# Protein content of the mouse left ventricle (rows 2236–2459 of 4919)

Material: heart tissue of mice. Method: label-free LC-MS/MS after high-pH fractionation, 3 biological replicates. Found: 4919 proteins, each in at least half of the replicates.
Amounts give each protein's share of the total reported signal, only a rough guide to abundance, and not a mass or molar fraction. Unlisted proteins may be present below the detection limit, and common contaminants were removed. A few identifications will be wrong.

| Gene name | Accession | Protein | Amount (ppm) | Detected in |
| --- | --- | --- | --- | --- |
| Myot | Q9JIF9 | Myotilin | 18 | 3/3 |
| Mybbp1a | Q7TPV4 | Myb-binding protein 1A | 18 | 3/3 |
| Gmppb | Q8BTZ7 | Mannose-1-phosphate guanylyltransferase catalytic subunit beta | 18 | 3/3 |
| Alyref | O08583 | THO complex subunit 4 | 18 | 3/3 |
| Sparc | P07214 | SPARC | 18 | 3/3 |
| Anpep | P97449 | Aminopeptidase N | 18 | 3/3 |
| Eif2b3 | ENSMUSP00000102056 | eukaryotic translation initiation factor 2B, subunit 3 | 18 | 3/3 |
| Sun2 | Q8BJS4 | SUN domain-containing protein 2 | 18 | 3/3 |
| Nudt12 | Q9DCN1 | NAD-capped RNA hydrolase NUDT12 | 18 | 3/3 |
| Pecr | Q99MZ7 | Peroxisomal trans-2-enoyl-CoA reductase | 18 | 3/3 |
| Bcap29 | Q61334 | B-cell receptor-associated protein 29 | 18 | 3/3 |
| Ppt1 | O88531 | Palmitoyl-protein thioesterase 1 | 18 | 3/3 |
| Mrps33 | Q9D2R8 | Small ribosomal subunit protein mS33 | 18 | 3/3 |
| Ppil1 | Q9D0W5 | Peptidyl-prolyl cis-trans isomerase-like 1 | 18 | 3/3 |
| Fars2 | Q99M01 | Phenylalanine--tRNA ligase, mitochondrial | 18 | 3/3 |
| Pepd | Q11136 | Xaa-Pro dipeptidase | 18 | 3/3 |
| Lgmn | O89017 | Legumain | 18 | 3/3 |
| Tkfc | Q8VC30 | Triokinase/FMN cyclase | 18 | 3/3 |
| Lpin1 | ENSMUSP00000070583 | lipin 1 | 18 | 3/3 |
| Stab1 | ENSMUSP00000046199 | stabilin 1 | 18 | 3/3 |
| Rap1a | P62835 | Ras-related protein Rap-1A | 18 | 3/3 |
| Stk38 | Q91VJ4 | Serine/threonine-protein kinase 38 | 18 | 3/3 |
| Cars1 | Q9ER72 | Cysteine--tRNA ligase, cytoplasmic | 18 | 3/3 |
| Naalad2 | Q9CZR2 | N-acetylated-alpha-linked acidic dipeptidase 2 | 18 | 3/3 |
| Gatc | Q8CBY0 | Glutamyl-tRNA(Gln) amidotransferase subunit C, mitochondrial | 18 | 3/3 |
| Nt5c1a | A3KFX0 | Cytosolic 5'-nucleotidase 1A | 18 | 3/3 |
| Hectd4 | ENSMUSP00000048345 | predicted gene 15800 | 18 | 3/3 |
| Daam1 | Q8BPM0 | Disheveled-associated activator of morphogenesis 1 | 18 | 3/3 |
| Nes | Q6P5H2 | Nestin | 18 | 3/3 |
| Vars2 | Q3U2A8 | Valine--tRNA ligase, mitochondrial | 18 | 3/3 |
| Trak1 | Q6PD31 | Trafficking kinesin-binding protein 1 | 18 | 3/3 |
| Cpne1 | Q8C166 | Copine-1 | 18 | 3/3 |
| Kctd12 | ENSMUSP00000139261 | potassium channel tetramerisation domain containing 12 | 18 | 3/3 |
| Tial1 | P70318 | Nucleolysin TIAR | 18 | 3/3 |
| Galt | ENSMUSP00000081745 | galactose-1-phosphate uridyl transferase | 18 | 3/3 |
| Sdhc | Q9CZB0 | Succinate dehydrogenase cytochrome b560 subunit, mitochondrial | 18 | 3/3 |
| Tubb2a | Q7TMM9 | Tubulin beta-2A chain | 18 | 3/3 |
| Pla2g12a | Q9EPR2 | Group XIIA secretory phospholipase A2 | 18 | 3/3 |
| Ube2z | Q3UE37 | Ubiquitin-conjugating enzyme E2 Z | 17 | 3/3 |
| Nlrx1 | Q3TL44 | NLR family member X1 | 17 | 3/3 |
| Parp1 | ENSMUSP00000027777 | poly (ADP-ribose) polymerase family, member 1 | 17 | 3/3 |
| Lztfl1 | Q9JHQ5 | Leucine zipper transcription factor-like protein 1 | 17 | 3/3 |
| Tbc1d15 | Q9CXF4 | TBC1 domain family member 15 | 17 | 3/3 |
| Bub3 | Q9WVA3 | Mitotic checkpoint protein BUB3 | 17 | 3/3 |
| Ppp1r11 | ENSMUSP00000047202 | protein phosphatase 1, regulatory (inhibitor) subunit 11 | 17 | 3/3 |
| Vps33b | P59016 | Vacuolar protein sorting-associated protein 33B | 17 | 3/3 |
| Agfg1 | Q8K2K6 | Arf-GAP domain and FG repeat-containing protein 1 | 17 | 3/3 |
| Syk | P48025 | Tyrosine-protein kinase SYK | 17 | 3/3 |
| Entpd1 | P55772 | Ectonucleoside triphosphate diphosphohydrolase 1 | 17 | 3/3 |
| Smad5/Smad1 | P97454 | Mothers against decapentaplegic homolog 5 | 17 | 3/3 |
| Cmas | ENSMUSP00000032419 | cytidine monophospho-N-acetylneuraminic acid synthetase | 17 | 3/3 |
| Eif4a3 | Q91VC3 | Eukaryotic initiation factor 4A-III | 17 | 3/3 |
| Sdhaf2 | Q8C6I2 | Succinate dehydrogenase assembly factor 2, mitochondrial | 17 | 3/3 |
| Wfs1 | P56695 | Wolframin | 17 | 3/3 |
| Hmgn2 | P09602 | Non-histone chromosomal protein HMG-17 | 17 | 3/3 |
| Rbp4 | ENSMUSP00000025951 | retinol binding protein 4, plasma | 17 | 3/3 |
| Mrpl20 | Q9CQL4 | Large ribosomal subunit protein bL20m | 17 | 3/3 |
| Acat2 | Q8CAY6 | Acetyl-CoA acetyltransferase, cytosolic | 17 | 3/3 |
| Tesc | Q9JKL5 | Calcineurin B homologous protein 3 | 17 | 3/3 |
| S100a4 | P07091 | Protein S100-A4 | 17 | 3/3 |
| Pgrmc1 | O55022 | Membrane-associated progesterone receptor component 1 | 17 | 3/3 |
| Ctsh | P49935 | Pro-cathepsin H | 17 | 3/3 |
| Clptm1 | Q8VBZ3 | Putative lipid scramblase CLPTM1 | 17 | 3/3 |
| Lrrc57 | ENSMUSP00000099555 | leucine rich repeat containing 57 | 17 | 3/3 |
| Prkra | Q9WTX2 | Interferon-inducible double-stranded RNA-dependent protein kinase activator A | 17 | 3/3 |
| Cbx3 | ENSMUSP00000031862 | chromobox 3 | 17 | 3/3 |
| Hspa2 | P17156 | Heat shock-related 70 kDa protein 2 | 17 | 3/3 |
| Abcb1a | P21447 | ATP-dependent translocase ABCB1 | 17 | 3/3 |
| Hspa12a | Q8K0U4 | Heat shock 70 kDa protein 12A | 17 | 3/3 |
| Eif2b4 | Q61749 | Translation initiation factor eIF2B subunit delta | 17 | 3/3 |
| F13b | Q07968 | Coagulation factor XIII B chain | 17 | 3/3 |
| Pet100 | P0DJE0 | Protein PET100 homolog, mitochondrial | 17 | 3/3 |
| Ppic | P30412 | Peptidyl-prolyl cis-trans isomerase C | 17 | 2/3 |
| Bin2 | ENSMUSP00000138523 | bridging integrator 2 | 17 | 3/3 |
| Col6a6 | Q8C6K9 | Collagen alpha-6(VI) chain | 17 | 3/3 |
| Tmem143 | ENSMUSP00000070405 | transmembrane protein 143 | 17 | 3/3 |
| Tcerg1 | Q8CGF7 | Transcription elongation regulator 1 | 17 | 3/3 |
| H2-K1 | P01901 | H-2 class I histocompatibility antigen, K-B alpha chain | 17 | 3/3 |
| Srrm2 | Q8BTI8 | Serine/arginine repetitive matrix protein 2 | 17 | 3/3 |
| Ubqln1 | Q8R317 | Ubiquilin-1 | 17 | 3/3 |
| Mrps12 | O35680 | Small ribosomal subunit protein uS12m | 17 | 3/3 |
| Myof | Q69ZN7 | Myoferlin | 17 | 3/3 |
| Fbln2 | P37889 | Fibulin-2 | 17 | 3/3 |
| Cad | B2RQC6 | Multifunctional protein CAD | 16 | 3/3 |
| Mrps11 | ENSMUSP00000032840 | mitochondrial ribosomal protein S11 | 16 | 3/3 |
| Nrp1 | P97333 | Neuropilin-1 | 16 | 3/3 |
| Sf3a1 | Q8K4Z5 | Splicing factor 3A subunit 1 | 16 | 3/3 |
| Cdnf | Q8CC36 | Cerebral dopamine neurotrophic factor | 16 | 3/3 |
| Tmx2 | Q9D710 | Thioredoxin-related transmembrane protein 2 | 16 | 3/3 |
| Ubfd1 | Q78JW9 | Ubiquitin domain-containing protein UBFD1 | 16 | 3/3 |
| Myh14 | Q6URW6 | Myosin-14 | 16 | 3/3 |
| Stk4 | Q9JI11 | Serine/threonine-protein kinase 4 | 16 | 3/3 |
| Usp10 | P52479 | Ubiquitin carboxyl-terminal hydrolase 10 | 16 | 3/3 |
| Oxld1 | Q9CR10 | Oxidoreductase-like domain-containing protein 1 | 16 | 3/3 |
| Gbp7 | Q91Z40 | Guanylate-binding protein 7 | 16 | 3/3 |
| Arhgef1 | Q61210 | Rho guanine nucleotide exchange factor 1 | 16 | 3/3 |
| Mfap5 | Q9QZJ6 | Microfibrillar-associated protein 5 | 16 | 3/3 |
| Serpinf1 | P97298 | Pigment epithelium-derived factor | 16 | 3/3 |
| Ablim1 | ENSMUSP00000078336 | actin-binding LIM protein 1 | 16 | 3/3 |
| Hdhd5 | Q91WM2 | Haloacid dehalogenase-like hydrolase domain-containing 5 | 16 | 3/3 |
| Wdr7 | Q920I9 | WD repeat-containing protein 7 | 16 | 3/3 |
| Smim20 | ENSMUSP00000113019 | small integral membrane protein 20 | 16 | 3/3 |
| Ogn | Q62000 | Mimecan | 16 | 3/3 |
| Saa4 | P31532 | Serum amyloid A-4 protein | 16 | 3/3 |
| Elac2 | Q80Y81 | Zinc phosphodiesterase ELAC protein 2 | 16 | 3/3 |
| Arl3 | Q9WUL7 | ADP-ribosylation factor-like protein 3 | 16 | 3/3 |
| Twf1 | Q91YR1 | Twinfilin-1 | 16 | 3/3 |
| Atp6v1g1 | Q9CR51 | V-type proton ATPase subunit G 1 | 16 | 3/3 |
| Mob4 | Q6PEB6 | MOB-like protein phocein | 16 | 3/3 |
| Serpind1 | P49182 | Heparin cofactor 2 | 16 | 3/3 |
| Rbm14 | Q8C2Q3 | RNA-binding protein 14 | 16 | 3/3 |
| Akt1 | P31750 | RAC-alpha serine/threonine-protein kinase | 16 | 3/3 |
| Hsd17b11 | Q9EQ06 | Estradiol 17-beta-dehydrogenase 11 | 16 | 3/3 |
| Aip | O08915 | AH receptor-interacting protein | 16 | 3/3 |
| Commd3 | Q63829 | COMM domain-containing protein 3 | 16 | 3/3 |
| Eepd1 | Q3TGW2 | Endonuclease/exonuclease/phosphatase family domain-containing protein 1 | 16 | 3/3 |
| Stx17 | Q9D0I4 | Syntaxin-17 | 16 | 3/3 |
| Isyna1 | Q9JHU9 | Inositol-3-phosphate synthase 1 | 16 | 3/3 |
| Rbbp9 | O88851 | Serine hydrolase RBBP9 | 16 | 3/3 |
| Larp1 | Q6ZQ58 | La-related protein 1 | 16 | 3/3 |
| Prkca | ENSMUSP00000062392 | protein kinase C, alpha | 16 | 3/3 |
| Ranbp3 | Q9CT10 | Ran-binding protein 3 | 16 | 3/3 |
| Map1b | P14873 | Microtubule-associated protein 1B | 16 | 3/3 |
| Nppa | P05125 | Natriuretic peptides A | 16 | 3/3 |
| Arrb1 | Q8BWG8 | Beta-arrestin-1 | 16 | 3/3 |
| BC031181 | Q91WE4 | UPF0729 protein C18orf32 homolog | 16 | 3/3 |
| Ifitm3 | Q9CQW9 | Interferon-induced transmembrane protein 3 | 16 | 3/3 |
| Ptgfrn | Q9WV91 | Prostaglandin F2 receptor negative regulator | 16 | 3/3 |
| Rigi | Q6Q899 | Antiviral innate immune response receptor RIG-I | 16 | 3/3 |
| Pon3 | Q62087 | Serum paraoxonase/lactonase 3 | 16 | 3/3 |
| Col18a1 | P39061 | Collagen alpha-1(XVIII) chain | 16 | 3/3 |
| Gstt1 | Q64471 | Glutathione S-transferase theta-1 | 16 | 3/3 |
| Parp4 | E9PYK3 | Protein mono-ADP-ribosyltransferase PARP4 | 16 | 3/3 |
| Abraxas2 | ENSMUSP00000081541 | family with sequence similarity 175, member B | 16 | 3/3 |
| Ppp2r5d | ENSMUSP00000002839 | protein phosphatase 2, regulatory subunit B, delta | 16 | 3/3 |
| Ist1 | Q9CX00 | IST1 homolog | 16 | 3/3 |
| Arfgap1 | Q9EPJ9 | ADP-ribosylation factor GTPase-activating protein 1 | 16 | 3/3 |
| Krt8 | P11679 | Keratin, type II cytoskeletal 8 | 16 | 2/3 |
| Pelo | Q80X73 | Protein pelota homolog | 16 | 3/3 |
| Mrps14 | Q9CR88 | Small ribosomal subunit protein uS14m | 16 | 3/3 |
| Eif6 | O55135 | Eukaryotic translation initiation factor 6 | 16 | 3/3 |
| Nek9 | Q8K1R7 | Serine/threonine-protein kinase Nek9 | 16 | 3/3 |
| Pam | P97467 | Peptidyl-glycine alpha-amidating monooxygenase | 16 | 3/3 |
| Limd1 | Q9QXD8 | LIM domain-containing protein 1 | 16 | 3/3 |
| Slc44a2 | Q8BY89 | Choline transporter-like protein 2 | 16 | 3/3 |
| Tecrl | Q8BFZ1 | Trans-2,3-enoyl-CoA reductase-like | 16 | 3/3 |
| Vwf | ENSMUSP00000107873 | Von Willebrand factor homolog | 16 | 3/3 |
| Rbbp4 | Q60972 | Histone-binding protein RBBP4 | 16 | 3/3 |
| Mtg1 | Q8R2R6 | Mitochondrial ribosome-associated GTPase 1 | 16 | 3/3 |
| Gclc | P97494 | Glutamate--cysteine ligase catalytic subunit | 16 | 3/3 |
| Eng | Q63961 | Endoglin | 15 | 3/3 |
| Pcp4l1 | Q6W8Q3 | Purkinje cell protein 4-like protein 1 | 15 | 3/3 |
| Eftud2 | ENSMUSP00000021306 | elongation factor Tu GTP binding domain containing 2 | 15 | 3/3 |
| Lsm3 | P62311 | U6 snRNA-associated Sm-like protein LSm3 | 15 | 3/3 |
| C8g | Q8VCG4 | Complement component C8 gamma chain | 15 | 3/3 |
| Pcna | P17918 | Proliferating cell nuclear antigen | 15 | 3/3 |
| Ppp1r13l | Q5I1X5 | RelA-associated inhibitor | 15 | 3/3 |
| Vps13d | ENSMUSP00000020441 | vacuolar protein sorting 13 D (yeast) | 15 | 3/3 |
| Pdlim4 | P70271 | PDZ and LIM domain protein 4 | 15 | 3/3 |
| Capn7 | Q9R1S8 | Calpain-7 | 15 | 3/3 |
| Cox19 | Q8K0C8 | Cytochrome c oxidase assembly protein COX19 | 15 | 3/3 |
| Ppp6c | Q9CQR6 | Serine/threonine-protein phosphatase 6 catalytic subunit | 15 | 3/3 |
| Mrpl35 | Q9CQL6 | Large ribosomal subunit protein bL35m | 15 | 3/3 |
| Tbrg4 | Q91YM4 | FAST kinase domain-containing protein 4 | 15 | 3/3 |
| Eef1e1 | Q9D1M4 | Eukaryotic translation elongation factor 1 epsilon-1 | 15 | 3/3 |
| Gbf1 | Q6DFZ1 | Golgi-specific brefeldin A-resistance guanine nucleotide exchange factor 1 | 15 | 3/3 |
| Tbl2 | Q9R099 | Transducin beta-like protein 2 | 15 | 3/3 |
| Lipe | P54310 | Hormone-sensitive lipase | 15 | 3/3 |
| Gga1 | Q8R0H9 | ADP-ribosylation factor-binding protein GGA1 | 15 | 3/3 |
| Exoc8 | Q6PGF7 | Exocyst complex component 8 | 15 | 3/3 |
| Tmed4 | Q8R1V4 | Transmembrane emp24 domain-containing protein 4 | 15 | 3/3 |
| Klc2 | ENSMUSP00000112262 | kinesin light chain 2 | 15 | 3/3 |
| Tomm5 | B1AXP6 | Mitochondrial import receptor subunit TOM5 homolog | 15 | 3/3 |
| Surf1 | P09925 | Surfeit locus protein 1 | 15 | 3/3 |
| Napg | Q9CWZ7 | Gamma-soluble NSF attachment protein | 15 | 3/3 |
| Ykt6 | Q9CQW1 | Synaptobrevin homolog YKT6 | 15 | 3/3 |
| Dnlz | Q9D113 | DNL-type zinc finger protein | 15 | 3/3 |
| Wdfy1 | E9Q4P1 | WD repeat and FYVE domain-containing protein 1 | 15 | 3/3 |
| Snf8 | Q9CZ28 | Vacuolar-sorting protein SNF8 | 15 | 3/3 |
| Sec24d | ENSMUSP00000035823 | Sec24 related gene family, member D (S. cerevisiae) | 15 | 3/3 |
| Bloc1s5 | Q8R015 | Biogenesis of lysosome-related organelles complex 1 subunit 5 | 15 | 3/3 |
| Gpihbp1 | Q9D1N2 | Glycosylphosphatidylinositol-anchored high density lipoprotein-binding protein 1 | 15 | 3/3 |
| Pitpnm2 | Q6ZPQ6 | Membrane-associated phosphatidylinositol transfer protein 2 | 15 | 3/3 |
| Cpt1a | P97742 | Carnitine O-palmitoyltransferase 1, liver isoform | 15 | 3/3 |
| U2af1 | Q9D883 | Splicing factor U2AF 35 kDa subunit | 15 | 3/3 |
| Rcn3 | Q8BH97 | Reticulocalbin-3 | 15 | 3/3 |
| Chtop | Q9CY57 | Chromatin target of PRMT1 protein | 15 | 3/3 |
| Coro7 | Q9D2V7 | Coronin-7 | 15 | 3/3 |
| Usp28 | Q5I043 | Ubiquitin carboxyl-terminal hydrolase 28 | 15 | 3/3 |
| Sec13 | Q9D1M0 | Protein SEC13 homolog | 15 | 3/3 |
| Sf3a3 | Q9D554 | Splicing factor 3A subunit 3 | 15 | 3/3 |
| Ecm1 | Q61508 | Extracellular matrix protein 1 | 15 | 3/3 |
| Ace | P09470 | Angiotensin-converting enzyme | 15 | 3/3 |
| Uba7 | Q9DBK7 | Ubiquitin-like modifier-activating enzyme 7 | 15 | 3/3 |
| Dip2b | Q3UH60 | Disco-interacting protein 2 homolog B | 15 | 3/3 |
| Drg1 | P32233 | Developmentally-regulated GTP-binding protein 1 | 15 | 3/3 |
| Plod1 | Q9R0E2 | Procollagen-lysine,2-oxoglutarate 5-dioxygenase 1 | 15 | 3/3 |
| Alpk2 | Q91ZB0 | Alpha-protein kinase 2 | 15 | 3/3 |
| Niban2 | Q8R1F1 | Protein Niban 2 | 15 | 3/3 |
| Emc2 | Q9CRD2 | ER membrane protein complex subunit 2 | 15 | 3/3 |
| Heatr5a | Q5PRF0 | HEAT repeat-containing protein 5A | 15 | 3/3 |
| Ppp1r12c | Q3UMT1 | Protein phosphatase 1 regulatory subunit 12C | 15 | 3/3 |
| Erap1 | Q9EQH2 | Endoplasmic reticulum aminopeptidase 1 | 15 | 3/3 |
| Chd6 | A3KFM7 | Chromodomain-helicase-DNA-binding protein 6 | 15 | 3/3 |
| Smim12 | Q78RX3 | Small integral membrane protein 12 | 15 | 3/3 |
| Npc2 | Q9Z0J0 | NPC intracellular cholesterol transporter 2 | 15 | 3/3 |
| Lims2 | Q91XD2 | LIM and senescent cell antigen-like-containing domain protein 2 | 15 | 3/3 |
| Abat | P61922 | 4-aminobutyrate aminotransferase, mitochondrial | 15 | 3/3 |
| Chmp5 | Q9D7S9 | Charged multivesicular body protein 5 | 15 | 3/3 |
| Pkn1 | P70268 | Serine/threonine-protein kinase N1 | 15 | 3/3 |
| Corin | Q9Z319 | Atrial natriuretic peptide-converting enzyme | 15 | 3/3 |
| Snrpa | Q62189 | U1 small nuclear ribonucleoprotein A | 15 | 3/3 |
| Asah1 | Q9WV54 | Acid ceramidase | 15 | 3/3 |
| Uchl5 | Q9WUP7 | Ubiquitin carboxyl-terminal hydrolase isozyme L5 | 15 | 3/3 |
| Ado | Q6PDY2 | 2-aminoethanethiol dioxygenase | 15 | 3/3 |
| Ccar2 | Q8VDP4 | Cell cycle and apoptosis regulator protein 2 | 15 | 3/3 |
| Nudt4 | Q8R2U6 | Diphosphoinositol polyphosphate phosphohydrolase 2 | 15 | 3/3 |
| Nif3l1 | Q9EQ80 | NIF3-like protein 1 | 15 | 3/3 |
| Ndrg1 | Q62433 | Protein NDRG1 | 15 | 3/3 |
| Nudt13 | Q8JZU0 | NAD(P)H pyrophosphatase NUDT13, mitochondrial | 15 | 3/3 |
| Hbs1l | ENSMUSP00000020153 | Hbs1-like (S. cerevisiae) | 15 | 3/3 |
| Sars2 | Q9JJL8 | Serine--tRNA ligase, mitochondrial | 15 | 3/3 |
| Lsm2 | ENSMUSP00000007266 | LSM2 homolog, U6 small nuclear RNA associated (S. cerevisiae) | 15 | 3/3 |
| Gapvd1 | Q6PAR5 | GTPase-activating protein and VPS9 domain-containing protein 1 | 14 | 3/3 |